# Mouse NIH 3T3 fibroblasts after 1 h of ceftriaxone versus untreated, negative-mode LC-MS

NIH 3T3 mouse fibroblasts were exposed to 50 µM ceftriaxone for 1 hour before harvest and compared with untreated cells from the same plating. Ceftriaxone is a beta-lactam antibiotic that is also studied for raising expression of the glutamate transporter GLT-1 (EAAT2) and for effects on cellular redox balance. Metabolites were measured by reversed-phase LC-MS in negative ion mode.

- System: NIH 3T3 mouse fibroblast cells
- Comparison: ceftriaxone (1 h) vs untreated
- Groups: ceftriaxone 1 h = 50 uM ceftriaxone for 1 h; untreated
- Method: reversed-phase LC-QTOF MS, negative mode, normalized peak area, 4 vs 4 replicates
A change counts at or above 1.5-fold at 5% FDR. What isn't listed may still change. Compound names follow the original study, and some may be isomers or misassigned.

Of 68 compounds tested, 2 were higher and 2 lower in “ceftriaxone 1 h” than in “untreated”.

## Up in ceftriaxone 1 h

| molecule | factor | consistent replicates | q |
| --- | --- | --- | --- |
| Glutathione disulfide | 2.2x | 4/4 | 0.007 |
| 3-Methyl-2-oxopentanoic acid | 1.8x | 4/4 | 0.03 |

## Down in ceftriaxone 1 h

| name | factor | consistent replicates | q |
| --- | --- | --- | --- |
| Xanthine | 15x | 3/3 | 0.007 |
| Orotic acid | 2.2x | 4/4 | 0.007 |

Few metabolites pass the test for change after this short exposure. Oxidized glutathione rises while xanthine and orotic acid fall, hinting at effects on redox state and on purine and pyrimidine metabolism. Cells exposed for 24 hours show a partial version of the same shift.